Title: Wfdc15b, WAP four-disulfide core domain protein 15B in Mus musculus

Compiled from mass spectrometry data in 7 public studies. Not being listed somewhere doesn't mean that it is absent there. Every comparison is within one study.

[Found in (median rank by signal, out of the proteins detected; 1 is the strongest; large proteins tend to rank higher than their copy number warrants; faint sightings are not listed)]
• sperm — rank 170 of 4200 (3 studies, 77 to 800)
• urine — rank 110 of 610 (4 studies, 51 to 210)

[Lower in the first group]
• proximal tubule megalin deletion vs Cre-negative control, before cardiac arrest and CPR, in 24 h urine collections from adult LRP2(fl/fl);apoE-Cre mice: 3.8x (n=2)